== A0A287P6H5 (Uncharacterized protein), Hordeum vulgare ==

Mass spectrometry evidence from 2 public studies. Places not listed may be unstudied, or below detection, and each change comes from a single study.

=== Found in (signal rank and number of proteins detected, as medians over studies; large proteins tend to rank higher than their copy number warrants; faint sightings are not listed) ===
* root  rank 810 of 1900 (1 study)
* root tip  rank 1200 of 3900 (1 study)
* shoot  rank 1200 of 1800 (1 study)

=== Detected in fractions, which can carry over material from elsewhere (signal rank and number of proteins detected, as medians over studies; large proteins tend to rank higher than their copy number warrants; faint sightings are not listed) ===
* root tip, chromosome-depleted fraction  rank 760 of 4200 (1 study)
* root tip, chromosomes  rank 720 of 3400 (1 study)